Leishmania donovani LDBPK_231010, Uncharacterized protein

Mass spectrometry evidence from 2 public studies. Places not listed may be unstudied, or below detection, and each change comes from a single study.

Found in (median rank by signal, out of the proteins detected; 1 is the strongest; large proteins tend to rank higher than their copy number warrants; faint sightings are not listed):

cultured cells — #2600 of 5600 (1 study)

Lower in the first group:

Leishmania donovani ornithine decarboxylase deletion (del-odc) promastigotes; 24 h putrescine starvation vs putrescine-supplemented 0 h: 1.7x (n=3)
Leishmania donovani ornithine decarboxylase deletion (del-odc) promastigotes; 48 h putrescine starvation vs putrescine-supplemented 0 h: 1.6x (n=3)